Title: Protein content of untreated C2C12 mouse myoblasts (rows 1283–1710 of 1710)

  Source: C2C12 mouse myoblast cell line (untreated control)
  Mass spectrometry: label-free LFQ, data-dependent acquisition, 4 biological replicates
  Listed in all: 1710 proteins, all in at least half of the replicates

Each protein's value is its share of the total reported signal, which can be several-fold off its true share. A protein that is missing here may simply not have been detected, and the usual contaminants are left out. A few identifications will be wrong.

gene,protein name,share (ppm)
Ecpas,Proteasome adapter and scaffold protein ECM29,34
Eif2b4,Translation initiation factor eIF2B subunit delta,34
Elp2,Elongator complex protein 2,33
Zpr1,Zinc finger protein ZPR1,33
Mustn1,Musculoskeletal embryonic nuclear protein 1,33
Prkaa1,5'-AMP-activated protein kinase catalytic subunit alpha-1,33
Gphn,Gephyrin,33
Gnl1,Guanine nucleotide-binding protein-like 1,33
Pycr2,Pyrroline-5-carboxylate reductase 2,33
Pfkm,"ATP-dependent 6-phosphofructokinase, muscle type",33
Ubr4,E3 ubiquitin-protein ligase UBR4,33
Klhdc4,Kelch domain-containing protein 4,33
Decr1,"2,4-dienoyl-CoA reductase [(3E)-enoyl-CoA-producing], mitochondrial",33
Xrn2,5'-3' exoribonuclease 2,33
Psme4,Proteasome activator complex subunit 4,33
Acot2,"Acyl-coenzyme A thioesterase 2, mitochondrial",33
Gid8,Glucose-induced degradation protein 8 homolog,33
Gbe1,"1,4-alpha-glucan-branching enzyme",33
Atxn2,Ataxin-2,33
Fxr2,RNA-binding protein FXR2,33
Arl1,ADP-ribosylation factor-like protein 1,33
Aldh16a1,Aldehyde dehydrogenase family 16 member A1,32
Ap2b1,AP-2 complex subunit beta,32
Nsf,Vesicle-fusing ATPase,32
Nploc4,Nuclear protein localization protein 4 homolog,32
Smc4,Structural maintenance of chromosomes protein 4,32
Rab10,Ras-related protein Rab-10,32
Cbfb,Core-binding factor subunit beta,32
Ppic,Peptidyl-prolyl cis-trans isomerase C,32
Mrpl1,Large ribosomal subunit protein uL1m,32
Oxsr1,Serine/threonine-protein kinase OSR1,32
Cwc27,Spliceosome-associated protein CWC27 homolog,32
Atp6v1c1,V-type proton ATPase subunit C 1,32
Pgp,Glycerol-3-phosphate phosphatase,32
Vapa,Vesicle-associated membrane protein-associated protein A,31
Usp4,Ubiquitin carboxyl-terminal hydrolase 4,31
Cdkn1b,Cyclin-dependent kinase inhibitor 1B,31
Prrc2a,Protein PRRC2A,31
Larp4,La-related protein 4,31
Plod1,"Procollagen-lysine,2-oxoglutarate 5-dioxygenase 1",31
Capns1,Calpain small subunit 1,31
Dhps,Deoxyhypusine synthase,31
Kank2,KN motif and ankyrin repeat domain-containing protein 2,31
Eps15l1,Epidermal growth factor receptor substrate 15-like 1,31
Rrm2,Ribonucleoside-diphosphate reductase subunit M2,31
Prrc2c,Protein PRRC2C,31
Hmga1,High mobility group protein HMG-I/HMG-Y,31
Atp6v1e1,V-type proton ATPase subunit E 1,31
Bcap31,B-cell receptor-associated protein 31,31
Bola1,BolA-like protein 1,31
Chd4,Chromodomain-helicase-DNA-binding protein 4,30
Ttc39b,Tetratricopeptide repeat protein 39B,30
Spag7,Sperm-associated antigen 7,30
Gaa,Lysosomal alpha-glucosidase,30
Tmed2,Transmembrane emp24 domain-containing protein 2,30
Polr1a,DNA-directed RNA polymerase I subunit RPA1,30
Rrbp1,Ribosome-binding protein 1,30
Ppp5c,Serine/threonine-protein phosphatase 5,30
Gls,"Glutaminase kidney isoform, mitochondrial",30
Snx12,Sorting nexin-12,30
Lman1,Protein ERGIC-53,30
Ccdc22,Coiled-coil domain-containing protein 22,30
Zc3hav1,Zinc finger CCCH-type antiviral protein 1,29
Cyfip1,Cytoplasmic FMR1-interacting protein 1,29
Map7d1,MAP7 domain-containing protein 1,29
Mrps22,Small ribosomal subunit protein mS22,29
Htatsf1,17S U2 SnRNP complex component HTATSF1,29
Chmp3,Charged multivesicular body protein 3,29
Ctnnd1,Catenin delta-1,29
Eps8,Epidermal growth factor receptor kinase substrate 8,29
Cul3,Cullin-3,29
Dnm1l,Dynamin-1-like protein,29
Dtymk,Thymidylate kinase,29
Chlsn,Cholesin,29
Mapk10/Mapk9/Mapk8,Mitogen-activated protein kinase 10,29
Mtres1,Mitochondrial transcription rescue factor 1,29
Rap1b/Rap1a,Ras-related protein Rap-1b,29
Pip4k2c,Phosphatidylinositol 5-phosphate 4-kinase type-2 gamma,28
Secisbp2l,Selenocysteine insertion sequence-binding protein 2-like,28
Xpo5,Exportin-5,28
Klc2,Kinesin light chain 2,28
Ubl7,Ubiquitin-like protein 7,28
Naa20,N-alpha-acetyltransferase 20,28
Kpna3,Importin subunit alpha-4,28
Gopc,Golgi-associated PDZ and coiled-coil motif-containing protein,28
Washc2,WASH complex subunit 2,28
Rrm1,Ribonucleoside-diphosphate reductase large subunit,27
Brd4,Bromodomain-containing protein 4,27
Grcc10,Protein C10,27
Srpk1,SRSF protein kinase 1,27
Tmpo,"Lamina-associated polypeptide 2, isoforms beta/delta/epsilon/gamma",27
Slc25a5,ADP/ATP translocase 2,27
Pecr,Peroxisomal trans-2-enoyl-CoA reductase,27
Dcaf8,DDB1- and CUL4-associated factor 8,27
Atp6v1d,V-type proton ATPase subunit D,27
Esyt2,Extended synaptotagmin-2,27
Mrps26,Small ribosomal subunit protein mS26,27
Drg2,Developmentally-regulated GTP-binding protein 2,27
Hk1,Hexokinase-1,26
Ate1,Arginyl-tRNA--protein transferase 1,26
Stau1,Double-stranded RNA-binding protein Staufen homolog 1,26
Mbnl1/Mbnl2/Mbnl3,Muscleblind-like protein 1,26
Sucla2,"Succinate--CoA ligase [ADP-forming] subunit beta, mitochondrial",26
Luc7l3,Luc7-like protein 3,26
Ecm1,Extracellular matrix protein 1,26
Glipr2,Golgi-associated plant pathogenesis-related protein 1,26
Mybbp1a,Myb-binding protein 1A,26
Phax,Phosphorylated adapter RNA export protein,26
Cobll1,Cordon-bleu protein-like 1,26
Stat3,Signal transducer and activator of transcription 3,26
Acot13,Acyl-coenzyme A thioesterase 13,25
Add1,Alpha-adducin,25
Dnajc2,DnaJ homolog subfamily C member 2,25
Gnpnat1,Glucosamine 6-phosphate N-acetyltransferase,25
Exosc9,Exosome complex component RRP45,25
Osbpl9,Oxysterol-binding protein-related protein 9,25
Tes,Testin,25
Phpt1,14 kDa phosphohistidine phosphatase,25
Mad2l1,Mitotic spindle assembly checkpoint protein MAD2A,25
Atxn2l,Ataxin-2-like protein,25
Hexb,Beta-hexosaminidase subunit beta,25
Pip4k2b,Phosphatidylinositol 5-phosphate 4-kinase type-2 beta,25
Srp68,Signal recognition particle subunit SRP68,25
Nemf,Ribosome quality control complex subunit NEMF,24
Klc1,Kinesin light chain 1,24
Sart3,"Spliceosome associated factor 3, U4/U6 recycling protein",24
Hk2,Hexokinase-2,24
Mob1a/Mob1b,MOB kinase activator 1A,24
Vamp3/Vamp2,Vesicle-associated membrane protein 3,24
Ppme1,Protein phosphatase methylesterase 1,24
Mrps2,Small ribosomal subunit protein uS2m,24
Ppm1f,Protein phosphatase 1F,24
Nop2,28S rRNA (cytosine-C(5))-methyltransferase,24
Luc7l,Putative RNA-binding protein Luc7-like 1,24
Aldh7a1,Alpha-aminoadipic semialdehyde dehydrogenase,23
Ckap4,Cytoskeleton-associated protein 4,23
Mrps15,Small ribosomal subunit protein uS15m,23
Cltb,Clathrin light chain B,23
Ddx21,Nucleolar RNA helicase 2,23
Dnm1,Dynamin-1,23
Wbp2,WW domain-binding protein 2,23
Col3a1,Collagen alpha-1(III) chain,23
Dennd10,DENN domain-containing protein 10,23
Inf2,Inverted formin-2,23
Rab21,Ras-related protein Rab-21,23
Ssbp1,"Single-stranded DNA-binding protein, mitochondrial",23
Washc5,WASH complex subunit 5,22
Mtrex,Exosome RNA helicase MTR4,22
Gtf2f1,General transcription factor IIF subunit 1,22
Sec23ip,SEC23-interacting protein,22
Cab39,Calcium-binding protein 39,22
Pml,Protein PML,22
Vasp,Vasodilator-stimulated phosphoprotein,22
Plod3,Multifunctional procollagen lysine hydroxylase and glycosyltransferase LH3,22
Mrps7,Small ribosomal subunit protein uS7m,22
Tjap1,Tight junction-associated protein 1,22
Ccdc6,Coiled-coil domain-containing protein 6,22
Cryz,Quinone oxidoreductase,22
Coq9,"Ubiquinone biosynthesis protein COQ9, mitochondrial",22
Ltv1,Protein LTV1 homolog,22
Nop58,Nucleolar protein 58,22
Dok1,Docking protein 1,22
Nub1,NEDD8 ultimate buster 1,21
Mrps34,Small ribosomal subunit protein mS34,21
Poglut2,Protein O-glucosyltransferase 2,21
Rai14,Ankycorbin,21
Ppfibp1,Liprin-beta-1,21
Nup155,Nuclear pore complex protein Nup155,21
Nhlrc2,NHL repeat-containing protein 2,21
Polr2e,"DNA-directed RNA polymerases I, II, and III subunit RPABC1",21
Akt1,RAC-alpha serine/threonine-protein kinase,21
Agfg1,Arf-GAP domain and FG repeat-containing protein 1,21
Dnajc7,DnaJ homolog subfamily C member 7,21
Elp1,Elongator complex protein 1,21
Sf3b5,Splicing factor 3B subunit 5,21
Gap43,Neuromodulin,21
Pgrmc1,Membrane-associated progesterone receptor component 1,21
Mical1,[F-actin]-monooxygenase MICAL1,20
Polr2d,DNA-directed RNA polymerase II subunit RPB4,20
Septin6,Septin-6,20
Marcksl1,MARCKS-related protein,20
Setd3,Actin-histidine N-methyltransferase,20
Usp19,Ubiquitin carboxyl-terminal hydrolase 19,20
Ehd2,EH domain-containing protein 2,20
Crbn,Protein cereblon,20
Fip1l1,Pre-mRNA 3'-end-processing factor FIP1,20
Mov10,Putative helicase MOV-10,20
Ddah1,"N(G),N(G)-dimethylarginine dimethylaminohydrolase 1",20
Map6,Microtubule-associated protein 6,20
Trim47,E3 ubiquitin-protein ligase TRIM47,20
Ptpn23,Tyrosine-protein phosphatase non-receptor type 23,20
Rbm12,RNA-binding protein 12,20
Golga3,Golgin subfamily A member 3,20
Col6a1,Collagen alpha-1(VI) chain,19
Dab2,Disabled homolog 2,19
Pxn,Paxillin,19
Optn,Optineurin,19
Tpd52,Tumor protein D52,19
Ogt,UDP-N-acetylglucosamine--peptide N-acetylglucosaminyltransferase 110 kDa subunit,19
Api5,Apoptosis inhibitor 5,19
Ppp4r1,Serine/threonine-protein phosphatase 4 regulatory subunit 1,19
Pgm3,Phosphoacetylglucosamine mutase,19
Ttc33,Tetratricopeptide repeat protein 33,19
Lsm14b,Protein LSM14 homolog B,19
Arl2,ADP-ribosylation factor-like protein 2,19
Atp5f1c,"ATP synthase F(1) complex subunit gamma, mitochondrial",19
Kif2a,Kinesin-like protein KIF2A,19
Pqbp1,Polyglutamine-binding protein 1,19
Mrps27,Small ribosomal subunit protein mS27,19
Gripap1,GRIP1-associated protein 1,19
Golga2,Golgin subfamily A member 2,19
Cst3,Cystatin-C,19
Hibadh,"3-hydroxyisobutyrate dehydrogenase, mitochondrial",19
Msh6,DNA mismatch repair protein Msh6,19
Chtop,Chromatin target of PRMT1 protein,19
Irs1,Insulin receptor substrate 1,19
Ncaph,Condensin complex subunit 2,19
Dnajb1,DnaJ homolog subfamily B member 1,18
Ipo11,Importin-11,18
Fam50a,Protein FAM50A,18
Dctn4,Dynactin subunit 4,18
Atp2a2/Atp2a1/Atp2a3,Sarcoplasmic/endoplasmic reticulum calcium ATPase 2,18
Qtrt1,Queuine tRNA-ribosyltransferase catalytic subunit 1,18
Birc6,Dual E2 ubiquitin-conjugating enzyme/E3 ubiquitin-protein ligase BIRC6,18
Myo5a,Unconventional myosin-Va,18
Lamtor2,Ragulator complex protein LAMTOR2,18
Txndc9,Thioredoxin domain-containing protein 9,18
Esyt1,Extended synaptotagmin-1,18
Rfc2,Replication factor C subunit 2,18
Cdh15,Cadherin-15,18
Rpn1,Dolichyl-diphosphooligosaccharide--protein glycosyltransferase subunit 1,17
Rpap3,RNA polymerase II-associated protein 3,17
Prkacb,cAMP-dependent protein kinase catalytic subunit beta,17
Ctdp1,RNA polymerase II subunit A C-terminal domain phosphatase,17
Elmo2,Engulfment and cell motility protein 2,17
Unc119b,Protein unc-119 homolog B,17
Acadsb,"Short/branched chain specific acyl-CoA dehydrogenase, mitochondrial",17
Pspc1,Paraspeckle component 1,17
Lamb1,Laminin subunit beta-1,17
Gnas,Guanine nucleotide-binding protein G(s) subunit alpha isoforms XLas,17
Hmgb3,High mobility group protein B3,17
Rnf20,E3 ubiquitin-protein ligase BRE1A,17
Ampd2,AMP deaminase 2,17
Hagh,"Hydroxyacylglutathione hydrolase, mitochondrial",17
Hnrnpul2,Heterogeneous nuclear ribonucleoprotein U-like protein 2,16
Ufd1,Ubiquitin recognition factor in ER-associated degradation protein 1,16
Wdr44,WD repeat-containing protein 44,16
Slc16a1,Monocarboxylate transporter 1,16
Kif3a,Kinesin-like protein KIF3A,16
Usp8,Ubiquitin carboxyl-terminal hydrolase 8,16
Nfs1,Cysteine desulfurase,16
Slc3a2,Amino acid transporter heavy chain SLC3A2,16
Lztfl1,Leucine zipper transcription factor-like protein 1,16
Macf1,"Microtubule-actin cross-linking factor 1, isoforms 1/2/3/4",16
Slc7a6os,Probable RNA polymerase II nuclear localization protein SLC7A6OS,16
Rbm25,RNA-binding protein 25,16
Hgs,Hepatocyte growth factor-regulated tyrosine kinase substrate,16
Toe1,Target of EGR1 protein 1,16
Gsk3a,Glycogen synthase kinase-3 alpha,16
Gfpt1,Glutamine--fructose-6-phosphate aminotransferase [isomerizing] 1,15
Nt5dc3,5'-nucleotidase domain-containing protein 3,15
Trappc12,Trafficking protein particle complex subunit 12,15
Cul4a,Cullin-4A,15
Smc3,Structural maintenance of chromosomes protein 3,15
Eif2b1,Translation initiation factor eIF2B subunit alpha,15
Epb41l1,Band 4.1-like protein 1,15
Adi1,Acireductone dioxygenase,15
Anapc1,Anaphase-promoting complex subunit 1,15
Ccar1,Cell division cycle and apoptosis regulator protein 1,15
Dglucy,"D-glutamate cyclase, mitochondrial",15
Pcca,"Propionyl-CoA carboxylase alpha chain, mitochondrial",15
Hexim1,Protein HEXIM1,14
Cbr3,Carbonyl reductase [NADPH] 3,14
Kpna6,Importin subunit alpha-7,14
Bccip,BRCA2 and CDKN1A-interacting protein,14
Rprd1b,Regulation of nuclear pre-mRNA domain-containing protein 1B,14
Vps36,Vacuolar protein-sorting-associated protein 36,14
Pdlim7,PDZ and LIM domain protein 7,14
Dnajb6,DnaJ homolog subfamily B member 6,14
Pdcl3,Phosducin-like protein 3,14
Ppwd1,Peptidylprolyl isomerase domain and WD repeat-containing protein 1,14
Ptrhd1,Putative peptidyl-tRNA hydrolase PTRHD1,14
Bysl,Bystin,14
Stk3,Serine/threonine-protein kinase 3,14
Nudt4/Nudt11/Nudt10,Diphosphoinositol polyphosphate phosphohydrolase 2,14
Dek,Protein DEK,14
Cttnbp2nl,CTTNBP2 N-terminal-like protein,14
Mmut,"Methylmalonyl-CoA mutase, mitochondrial",14
Brcc3,Lys-63-specific deubiquitinase BRCC36,14
Lrpprc,"Leucine-rich PPR motif-containing protein, mitochondrial",14
Myof,Myoferlin,14
Lsg1,Large subunit GTPase 1 homolog,14
Synpo,Synaptopodin,14
Nup214,Nuclear pore complex protein Nup214,14
P3h1,Prolyl 3-hydroxylase 1,14
Ogfod1,Prolyl 3-hydroxylase OGFOD1,13
Ncapd2,Condensin complex subunit 1,13
Zfr,Zinc finger RNA-binding protein,13
Mapk14,Mitogen-activated protein kinase 14,13
Rnf126,E3 ubiquitin-protein ligase RNF126,13
Lrp1,Prolow-density lipoprotein receptor-related protein 1,13
Ptk2,Focal adhesion kinase 1,13
Tial1,Nucleolysin TIAR,13
Pgrmc2,Membrane-associated progesterone receptor component 2,13
Crlf3,Cytokine receptor-like factor 3,13
Rabgap1,Rab GTPase-activating protein 1,13
Dnajc9,DnaJ homolog subfamily C member 9,13
Lmnb1,Lamin-B1,13
Bsg,Basigin,12
Nmt2,Glycylpeptide N-tetradecanoyltransferase 2,12
Pmm2,Phosphomannomutase 2,12
Camk2b,Calcium/calmodulin-dependent protein kinase type II subunit beta,12
Scfd1,Sec1 family domain-containing protein 1,12
Nefm,Neurofilament medium polypeptide,12
Hmga2,High mobility group protein HMGI-C,12
Ubl4a,Ubiquitin-like protein 4A,12
Ston1,Stonin-1,12
Fhl2,Four and a half LIM domains protein 2,12
Uprt,Uracil phosphoribosyltransferase homolog,12
Cda,Cytidine deaminase,12
Paf1,RNA polymerase II-associated factor 1 homolog,12
Nup50,Nuclear pore complex protein Nup50,12
Txlna,Alpha-taxilin,12
Adss1,Adenylosuccinate synthetase isozyme 1,12
Gmds,"GDP-mannose 4,6 dehydratase",12
Rfc3,Replication factor C subunit 3,12
Huwe1,E3 ubiquitin-protein ligase HUWE1,11
Hcfc1,Host cell factor 1,11
Mrpl11,Large ribosomal subunit protein uL11m,11
Wnk1,Serine/threonine-protein kinase WNK1,11
Babam1,BRISC and BRCA1-A complex member 1,11
Abr,Active breakpoint cluster region-related protein,11
Pcbd2,Pterin-4-alpha-carbinolamine dehydratase 2,11
Dnajc21,DnaJ homolog subfamily C member 21,11
Pdk3,"[Pyruvate dehydrogenase (acetyl-transferring)] kinase isozyme 3, mitochondrial",11
Ctnnbl1,Beta-catenin-like protein 1,11
Fbl,rRNA 2'-O-methyltransferase fibrillarin,11
Pank2/Pank3,"Pantothenate kinase 2, mitochondrial",11
Erc1,ELKS/Rab6-interacting/CAST family member 1,11
Gins1,DNA replication complex GINS protein PSF1,11
H6pd,GDH/6PGL endoplasmic bifunctional protein,11
Mepce,7SK snRNA methylphosphate capping enzyme,11
Mrpl37,Large ribosomal subunit protein mL37,10
Vta1,Vacuolar protein sorting-associated protein VTA1 homolog,10
Uqcrc2,"Cytochrome b-c1 complex subunit 2, mitochondrial",10
Spp1,Osteopontin,10
Appl1,DCC-interacting protein 13-alpha,10
Rps6ka3,Ribosomal protein S6 kinase alpha-3,10
Surf2,Surfeit locus protein 2,10
Plcd1,"1-phosphatidylinositol 4,5-bisphosphate phosphodiesterase delta-1",10
Tcerg1,Transcription elongation regulator 1,10
Casp6,Caspase-6,9.7
Ech1,"Delta(3,5)-Delta(2,4)-dienoyl-CoA isomerase, mitochondrial",9.7
Lrpap1,Alpha-2-macroglobulin receptor-associated protein,9.6
Mrto4,mRNA turnover protein 4 homolog,9.5
Srrm2,Serine/arginine repetitive matrix protein 2,9.3
Mrpl15,Large ribosomal subunit protein uL15m,9.2
Mrps5,Small ribosomal subunit protein uS5m,9.2
Coprs,Coordinator of PRMT5 and differentiation stimulator,9.2
Cul2,Cullin-2,9.1
Arfgap3,ADP-ribosylation factor GTPase-activating protein 3,9.1
Dync1li2,Cytoplasmic dynein 1 light intermediate chain 2,9
Dock7,Dedicator of cytokinesis protein 7,8.9
Shc1,SHC-transforming protein 1,8.9
Exosc5,Exosome complex component RRP46,8.8
Nelfe,Negative elongation factor E,8.8
Ftsj3,pre-rRNA 2'-O-ribose RNA methyltransferase FTSJ3,8.8
Ube2z,Ubiquitin-conjugating enzyme E2 Z,8.8
Pola1,DNA polymerase alpha catalytic subunit,8.7
Ppp4r3b/Ppp4r3a,Serine/threonine-protein phosphatase 4 regulatory subunit 3B,8.6
Baiap2l1,BAR/IMD domain-containing adapter protein 2-like 1,8.5
Exosc8,Exosome complex component RRP43,8.5
Mrps31,Small ribosomal subunit protein mS31,8.4
Ikbkg,NF-kappa-B essential modulator,8.4
Gemin5,Gem-associated protein 5,8.4
Palm,Paralemmin-1,8.4
Cfap36,Cilia- and flagella-associated protein 36,8.3
Vps25,Vacuolar protein-sorting-associated protein 25,8.3
Cpsf1,Cleavage and polyadenylation specificity factor subunit 1,8.3
Thyn1,Thymocyte nuclear protein 1,8.2
Vps37b,Vacuolar protein sorting-associated protein 37B,8.2
Gmppa,Mannose-1-phosphate guanylyltransferase regulatory subunit alpha,7.7
Commd10,COMM domain-containing protein 10,7.6
Nle1,Notchless protein homolog 1,7.6
Mxra7,Matrix-remodeling-associated protein 7,7.5
Fnbp1l,Formin-binding protein 1-like,7.5
Mycbp,c-Myc-binding protein,7.2
Filip1l,Filamin A-interacting protein 1-like,7.2
Tex264,Testis-expressed protein 264 homolog,7.1
Taok1,Serine/threonine-protein kinase TAO1,7.1
Ctnna1,Catenin alpha-1,6.9
Lrrc47,Leucine-rich repeat-containing protein 47,6.8
Zc3h4,Zinc finger CCCH domain-containing protein 4,6.6
Osgep,tRNA N6-adenosine threonylcarbamoyltransferase,6.6
Fhod1,FH1/FH2 domain-containing protein 1,6.5
Map4k5,Mitogen-activated protein kinase kinase kinase kinase 5,6.4
Mrpl18,Large ribosomal subunit protein uL18m,6.4
Gcc2,GRIP and coiled-coil domain-containing protein 2,6.2
Tjp2,Tight junction protein 2,6
Atl3,Atlastin-3,5.9
Nadk2,"NAD kinase 2, mitochondrial",5.9
Tmx3,Protein disulfide-isomerase TMX3,5.8
Smu1,WD40 repeat-containing protein SMU1,5.6
Mfap1b/Mfap1a,Microfibrillar-associated protein 1B,5.6
Maged1,Melanoma-associated antigen D1,5.4
Atp1a1/Atp1a3/Atp1a2,Sodium/potassium-transporting ATPase subunit alpha-1,5.4
Sart1,U4/U6.U5 tri-snRNP-associated protein 1,4.9
Cpsf3,Cleavage and polyadenylation specificity factor subunit 3,4.9
Tmem165,Putative divalent cation/proton antiporter TMEM165,4.6
Phactr4,Phosphatase and actin regulator 4,4.5
Kctd5,BTB/POZ domain-containing protein KCTD5,4.3
Armt1,Damage-control phosphatase ARMT1,4.3
Plxnb2,Plexin-B2,4.2
Abraxas2,BRISC complex subunit Abraxas 2,4.2
Capn1,Calpain-1 catalytic subunit,4.2
Ark2n,Protein ARK2N,4
Polr2a,DNA-directed RNA polymerase II subunit RPB1,3.8
Ank2,Ankyrin-2,3.8
Pds5a,Sister chromatid cohesion protein PDS5 homolog A,3.7
Dnmt1,DNA (cytosine-5)-methyltransferase 1,3.7
Kif1c/Kif1b/Kif1a,Kinesin-like protein KIF1C,3.6
Rock1,Rho-associated protein kinase 1,3.1
Vps35l,VPS35 endosomal protein-sorting factor-like,3.1
Rab8a,Ras-related protein Rab-8A,3
Exoc4,Exocyst complex component 4,2.6
Hddc3,"Guanosine-3',5'-bis(diphosphate) 3'-pyrophosphohydrolase MESH1",2.3
Scd2/Scd4/Scd1/…,Stearoyl-CoA desaturase 2,2.3
Ctu2,Cytoplasmic tRNA 2-thiolation protein 2,2.2